Trypanosoma brucei Tb927.1.1670 ARM-like helical domain-containing protein

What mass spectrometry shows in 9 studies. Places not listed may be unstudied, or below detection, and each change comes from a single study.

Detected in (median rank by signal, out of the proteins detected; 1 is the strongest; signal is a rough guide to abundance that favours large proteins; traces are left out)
• bloodstream-form parasites (Trypanosoma brucei brucei with Mus musculus): rank 420 of 5300 (1 study)
• cultured cells: rank 500 of 3600 (6 studies, 380 to 1300)
• bloodstream form: rank 550 of 3900 (1 study)

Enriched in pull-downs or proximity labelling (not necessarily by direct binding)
• anti-GFP pull-downs from procyclic-form Trypanosoma brucei brucei cells | eYFP-MVP1 pull-down vs untagged parental control, Triton X-100 low salt | 190x (n=3)